Title: Glycine max LOC100805278 – Uncharacterized protein [C6TKS1]

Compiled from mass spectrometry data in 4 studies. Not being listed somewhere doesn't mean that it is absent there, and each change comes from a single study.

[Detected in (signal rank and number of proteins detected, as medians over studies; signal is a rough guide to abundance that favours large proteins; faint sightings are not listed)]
  root | #600 of 5500 (1 study)
  leaf | #810 of 1800 (1 study)
  alternative protein food | #2300 of 4300 (1 study)
  radicle | #2100 of 3100 (1 study)